Title: Bacillus subtilis rpsI Small ribosomal subunit protein uS9

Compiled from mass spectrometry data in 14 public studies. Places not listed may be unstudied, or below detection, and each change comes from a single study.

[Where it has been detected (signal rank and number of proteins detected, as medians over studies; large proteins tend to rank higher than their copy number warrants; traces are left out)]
cultured cells  #93 of 1700 (8 studies, middle half 38 to 250)
pellicle biofilm  #120 of 2500 (1 study)
spores  #270 of 1500 (2 studies, 110 to 420)
spores and germinating cells  #490 of 1500 (1 study)

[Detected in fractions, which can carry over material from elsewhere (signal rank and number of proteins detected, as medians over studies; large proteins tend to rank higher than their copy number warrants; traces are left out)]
cultured cells, soluble fraction  #17 of 1700 (1 study)
cultured cells, cytosol  #96 of 930 (2 studies, 86 to 110)

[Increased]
1 mM diamide for 1 h vs untreated control [cytosolic proteins of Bacillus subtilis 168 trp+ grown in Belitsky minimal medium]: 2.1-fold (n=3)

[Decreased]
3% ethanol (60 min) vs untreated [Bacillus subtilis PY79 wild-type cells]: 1.8-fold (n=3)
3% ethanol (60 min) vs untreated, in stressosome deletion strain [Bacillus subtilis PY79 cells with clean deletion of rsbRA-rsbS and all other stressosome components]: 1.8-fold (n=3)
60 min at 54 °C vs before heat shock, wild type [Bacillus subtilis cultures grown in LB medium at 37 °C]: 1.8-fold (n=3)
transition phase vs late exponential phase, wild type [Bacillus subtilis 168 cells grown in LB]: 2.2-fold (n=4)